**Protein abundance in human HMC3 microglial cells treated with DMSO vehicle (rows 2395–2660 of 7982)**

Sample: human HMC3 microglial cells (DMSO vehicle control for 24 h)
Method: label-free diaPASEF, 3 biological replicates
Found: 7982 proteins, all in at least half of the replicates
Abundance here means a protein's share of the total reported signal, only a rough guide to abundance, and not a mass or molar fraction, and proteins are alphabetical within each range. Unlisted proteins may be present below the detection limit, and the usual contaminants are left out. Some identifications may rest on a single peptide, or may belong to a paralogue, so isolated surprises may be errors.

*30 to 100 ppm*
Gene,Protein name
ABHD11,sn-1-specific diacylglycerol lipase ABHD11
ABHD14B,Putative protein-lysine deacylase ABHD14B
ABI2,Abl interactor 2
ACOX1,Peroxisomal acyl-coenzyme A oxidase 1
AFF4,AF4/FMR2 family member 4
AGFG1,Arf-GAP domain and FG repeat-containing protein 1
ALDH3A2,Aldehyde dehydrogenase family 3 member A2
ALG1,Chitobiosyldiphosphodolichol beta-mannosyltransferase
ALG9,"Alpha-1,2-mannosyltransferase ALG9"
ANO6,Anoctamin-6
ANXA3,Annexin A3
AQR,RNA helicase aquarius
ARFGAP3,ADP-ribosylation factor GTPase-activating protein 3
ARL6IP6,ADP-ribosylation factor-like protein 6-interacting protein 6
ARPC2,Actin-related protein 2/3 complex subunit 2
ASH2L,Set1/Ash2 histone methyltransferase complex subunit ASH2
ATRAID,All-trans retinoic acid-induced differentiation factor
ATRX,Transcriptional regulator ATRX
B3GAT3,Galactosylgalactosylxylosylprotein 3-beta-glucuronosyltransferase 3
BABAM2,BRISC and BRCA1-A complex member 2
BCKDK,Branched-chain alpha-ketoacid dehydrogenase kinase
BET1L,BET1-like protein
BRK1,Protein BRICK1
BUD13,BUD13 homolog
C19orf25,UPF0449 protein C19orf25
CAP2,Adenylyl cyclase-associated protein 2
CDC42SE2,CDC42 small effector protein 2
CDCA2,Cell division cycle-associated protein 2
CDCA5,Sororin
CDK11B/CDK11A,Cyclin-dependent kinase 11B
CENPK,Centromere protein K
CENPU,Centromere protein U
CHAMP1,Chromosome alignment-maintaining phosphoprotein 1
CIAO2B,Cytosolic iron-sulfur assembly component 2B
CIT,Citron Rho-interacting kinase
COL4A3,Collagen alpha-3(IV) chain
COMMD9,COMM domain-containing protein 9
COPS7A,COP9 signalosome complex subunit 7a
COX19,Cytochrome c oxidase assembly protein COX19
COX8A,"Cytochrome c oxidase subunit 8A, mitochondrial"
CPSF4,Cleavage and polyadenylation specificity factor subunit 4
CRELD1,Protein disulfide isomerase CRELD1
CRK,Adapter molecule crk
CSNK1D,Casein kinase I isoform delta
CTR9,RNA polymerase-associated protein CTR9 homolog
CYB5R1,NADH-cytochrome b5 reductase 1
CYBRD1,Plasma membrane ascorbate-dependent reductase CYBRD1
CYP2S1,Cytochrome P450 2S1
DDX56,Probable ATP-dependent RNA helicase DDX56
DENR,Density-regulated protein
DHRS7B,Dehydrogenase/reductase SDR family member 7B
DHX16,Pre-mRNA-splicing factor ATP-dependent RNA helicase DHX16
DNAH5,Dynein axonemal heavy chain 5
DNAJB4,DnaJ homolog subfamily B member 4
DSN1,Kinetochore-associated protein DSN1 homolog
EIF3E,Eukaryotic translation initiation factor 3 subunit E
ENAH,Protein enabled homolog
EPB41L1,Band 4.1-like protein 1
EPHB2,Ephrin type-B receptor 2
EPN2,Epsin-2
EPS8,Epidermal growth factor receptor kinase substrate 8
ERAP2,Endoplasmic reticulum aminopeptidase 2
FAHD1,"Oxaloacetate tautomerase FAHD1, mitochondrial"
FAHD2A,"Oxaloacetate tautomerase FAHD2A, mitochondrial"
FCGRT,IgG receptor FcRn large subunit p51
FDX1,"Adrenodoxin, mitochondrial"
FGF2,Fibroblast growth factor 2
FKBP5,Peptidyl-prolyl cis-trans isomerase FKBP5
FOXC2,Forkhead box protein C2
FYN/YES1/SRC,Tyrosine-protein kinase Fyn
FZD7/FZD2,Frizzled-7
GART,Trifunctional purine biosynthetic protein adenosine-3
GCC2,GRIP and coiled-coil domain-containing protein 2
GDAP1,Ganglioside-induced differentiation-associated protein 1
GINS2,DNA replication complex GINS protein PSF2
GLE1,mRNA export factor GLE1
GOLGA1,Golgin subfamily A member 1
GOPC,Golgi-associated PDZ and coiled-coil motif-containing protein
GPD1L,Glycerol-3-phosphate dehydrogenase 1-like protein
GPT2,Alanine aminotransferase 2
GTF3C1,General transcription factor 3C polypeptide 1
GUSB,Beta-glucuronidase
HDGF,Hepatoma-derived growth factor
HIRIP3,HIRA-interacting protein 3
HLTF,Helicase-like transcription factor
HNRNPA1L2,Heterogeneous nuclear ribonucleoprotein A1-like 2
HUWE1,E3 ubiquitin-protein ligase HUWE1
IRF2BP2,Interferon regulatory factor 2-binding protein 2
ISCU,Iron-sulfur cluster assembly enzyme ISCU
JUP/CTNNB1,Junction plakoglobin
KATNAL2,Katanin p60 ATPase-containing subunit A-like 2
KIDINS220,Kinase D-interacting substrate of 220 kDa
KIF20A,Kinesin-like protein KIF20A
KIF22,Kinesin-like protein KIF22
KIF2C,Kinesin-like protein KIF2C
KIRREL1,Kin of IRRE-like protein 1
KPNA5/KPNA6/KPNA1,Importin subunit alpha-6
LDLR,Low-density lipoprotein receptor
LLPH,Protein LLP homolog
LRRC7/ERBIN,Leucine-rich repeat-containing protein 7
LRRFIP2,Leucine-rich repeat flightless-interacting protein 2
MARCHF5,E3 ubiquitin-protein ligase MARCHF5
MAX,Protein max
MCFD2,Multiple coagulation factor deficiency protein 2
MED15,Mediator of RNA polymerase II transcription subunit 15
MED4,Mediator of RNA polymerase II transcription subunit 4
MFF,Mitochondrial fission factor
MFN2,Mitofusin-2
MICAL2,[F-actin]-monooxygenase MICAL2
MORF4L2,Mortality factor 4-like protein 2
MPZL1,Myelin protein zero-like protein 1
MRFAP1,MORF4 family-associated protein 1
MRPL21,Large ribosomal subunit protein bL21m
MRPL34,Large ribosomal subunit protein bL34m
MRPL47,Large ribosomal subunit protein uL29m
MRPL55,Large ribosomal subunit protein mL55
MRPL57,Large ribosomal subunit protein mL63
MRPL9,Large ribosomal subunit protein bL9m
MRPS14,Small ribosomal subunit protein uS14m
MRPS35,Small ribosomal subunit protein mS35
MRPS5,Small ribosomal subunit protein uS5m
MRPS7,Small ribosomal subunit protein uS7m
MSI2,RNA-binding protein Musashi homolog 2
MYH1,Myosin-1
NAA10,N-alpha-acetyltransferase 10
NAGA,Alpha-N-acetylgalactosaminidase
NBAS,NBAS subunit of NRZ tethering complex
NCAPG,Condensin complex subunit 3
NDRG1,Protein NDRG1
NDUFA10,"NADH dehydrogenase [ubiquinone] 1 alpha subcomplex subunit 10, mitochondrial"
NEB,Nebulin
NHERF2,Na(+)/H(+) exchange regulatory cofactor NHE-RF2
NIF3L1,NIF3-like protein 1
NLN,"Neurolysin, mitochondrial"
NOP10,H/ACA ribonucleoprotein complex subunit 3
NOP9,Nucleolar protein 9
NSL1,Kinetochore-associated protein NSL1 homolog
NSMCE2,E3 SUMO-protein ligase NSE2
NT5DC2,5'-nucleotidase domain-containing protein 2
NT5E,5'-nucleotidase
NUCKS1,Nuclear ubiquitous casein and cyclin-dependent kinase substrate 1
NUDCD2,NudC domain-containing protein 2
NUFIP2,FMR1-interacting protein NUFIP2
OCIAD2,OCIA domain-containing protein 2
OGT,UDP-N-acetylglucosamine--peptide N-acetylglucosaminyltransferase 110 kDa subunit
OSBPL9,Oxysterol-binding protein-related protein 9
P3H2,Prolyl 3-hydroxylase 2
P3H4,Endoplasmic reticulum protein SC65
PAFAH1B1,Platelet-activating factor acetylhydrolase IB subunit beta
PAK2,Serine/threonine-protein kinase PAK 2
PBDC1,Protein PBDC1
PCM1,Pericentriolar material 1 protein
PGAM5,"Serine/threonine-protein phosphatase PGAM5, mitochondrial"
PHC3,Polyhomeotic-like protein 3
PHF6,PHD finger protein 6
PITRM1,"Presequence protease, mitochondrial"
PKP4,Plakophilin-4
PLA2G15,Lysosomal phospholipase A and acyltransferase
PLAUR,Urokinase plasminogen activator surface receptor
PLBD2,Putative phospholipase B-like 2
PLD3,5'-3' exonuclease PLD3
PMF1,Polyamine-modulated factor 1
POFUT2,GDP-fucose protein O-fucosyltransferase 2
POLR2A,DNA-directed RNA polymerase II subunit RPB1
POLR2D,DNA-directed RNA polymerase II subunit RPB4
POM121C/POM121,Nuclear envelope pore membrane protein POM 121C
PPID,Peptidyl-prolyl cis-trans isomerase D
PPP1R14B,Protein phosphatase 1 regulatory subunit 14B
PPP2R1B,Serine/threonine-protein phosphatase 2A 65 kDa regulatory subunit A beta isoform
PPP4R2,Serine/threonine-protein phosphatase 4 regulatory subunit 2
PREB,Guanine nucleotide-exchange factor SEC12
PRMT1,Protein arginine N-methyltransferase 1
PRMT5,Protein arginine N-methyltransferase 5
PRPF38A,Pre-mRNA-splicing factor 38A
PSMB3,Proteasome subunit beta type-3
PSMD3,26S proteasome non-ATPase regulatory subunit 3
PSMF1,Proteasome inhibitor PI31 subunit
PTPMT1,Phosphatidylglycerophosphatase and protein-tyrosine phosphatase 1
PTPN14,Tyrosine-protein phosphatase non-receptor type 14
PTPRJ,Receptor-type tyrosine-protein phosphatase eta
PXN,Paxillin
RAB11FIP5,Rab11 family-interacting protein 5
RAB2B,Ras-related protein Rab-2B
RAB5IF,GEL complex subunit OPTI
RABAC1,Prenylated Rab acceptor protein 1
RABGAP1,Rab GTPase-activating protein 1
RANBP9,Ran-binding protein 9
RAP1A,Ras-related protein Rap-1A
RBFOX3/RBFOX2,RNA binding protein fox-1 homolog 3
RBM19,Probable RNA-binding protein 19
RBM34,RNA-binding protein 34
RBM5,RNA-binding protein 5
RCC1L,RCC1-like G exchanging factor-like protein
RDH14,Retinol dehydrogenase 14
RFC3,Replication factor C subunit 3
RFTN1,Raftlin
RIOX1,Ribosomal oxygenase 1
RNF2,E3 ubiquitin-protein ligase RING2
RUNX2,Runt-related transcription factor 2
RUSF1,RUS family member 1
SAMHD1,Deoxynucleoside triphosphate triphosphohydrolase SAMHD1
SAP30BP,SAP30-binding protein
SBF1,Myotubularin-related protein 5
SEC24D/SEC24C,Protein transport protein Sec24D
SEH1L,Nucleoporin SEH1
SEPTIN8,Septin-8
SIL1,Nucleotide exchange factor SIL1
SIN3A,Paired amphipathic helix protein Sin3a
SLC39A10,Zinc transporter ZIP10
SLU7,Pre-mRNA-splicing factor SLU7
SMARCA2/SMARCA4,SWI/SNF-related matrix-associated actin-dependent regulator of chromatin subfamily A member 2
SMARCD2,SWI/SNF-related matrix-associated actin-dependent regulator of chromatin subfamily D member 2
SMC5,Structural maintenance of chromosomes protein 5
SMIM12,Small integral membrane protein 12
SMN1,Survival motor neuron protein
SORBS3,Vinexin
SPAG5,Sperm-associated antigen 5
SPIN1,Spindlin-1
SPIN3/SPIN1,Spindlin-3
STAG2,Cohesin subunit SA-2
STK4/STK3,Serine/threonine-protein kinase 4
STXBP3,Syntaxin-binding protein 3
SUCLA2,"Succinate--CoA ligase [ADP-forming] subunit beta, mitochondrial"
SYAP1,Synapse-associated protein 1
SYF2,Pre-mRNA-splicing factor SYF2
TACO1,Translational activator of cytochrome c oxidase 1
TEAD1,Transcriptional enhancer factor TEF-1
TEX10,Testis-expressed protein 10
TFCP2,Alpha-globin transcription factor CP2
TGFBI,Transforming growth factor-beta-induced protein ig-h3
THEM6,Protein THEM6
THOC2,THO complex subunit 2
TIMM17B,Mitochondrial import inner membrane translocase subunit Tim17-B
TIMM29,Mitochondrial import inner membrane translocase subunit Tim29
TMEM131L,Transmembrane protein 131-like
TMEM160,Transmembrane protein 160
TMEM237,Transmembrane protein 237
TMEM258,Dolichyl-diphosphooligosaccharide--protein glycosyltransferase subunit TMEM258
TMF1,TATA element modulatory factor
TOMM7,Mitochondrial import receptor subunit TOM7 homolog
TOR1A,Torsin-1A
TP53I11,Tumor protein p53-inducible protein 11
TRIM27,Zinc finger protein RFP
TSC2,Tuberin
TXNRD1,"Thioredoxin reductase 1, cytoplasmic"
UBXN7,UBX domain-containing protein 7
UFL1,E3 UFM1-protein ligase 1
UGDH,UDP-glucose 6-dehydrogenase
UHRF2,E3 ubiquitin-protein ligase UHRF2
UQCR10,Cytochrome b-c1 complex subunit 9
VASN,Vasorin
WARS1,"Tryptophan--tRNA ligase, cytoplasmic"
WDHD1,WD repeat and HMG-box DNA-binding protein 1
WDR35,WD repeat-containing protein 35
WDR55,WD repeat-containing protein 55
WTAP,Pre-mRNA-splicing regulator WTAP
XPNPEP3,Xaa-Pro aminopeptidase 3
XYLT2,Xylosyltransferase 2
YARS1,"Tyrosine--tRNA ligase, cytoplasmic"
YTHDF1,YTH domain-containing family protein 1
ZC3H11A,Zinc finger CCCH domain-containing protein 11A
ZC3H4,Zinc finger CCCH domain-containing protein 4
ZC3HAV1,Zinc finger CCCH-type antiviral protein 1
ZMYND8,MYND-type zinc finger-containing chromatin reader ZMYND8
ZNRD2,Protein ZNRD2
ZPR1,Zinc finger protein ZPR1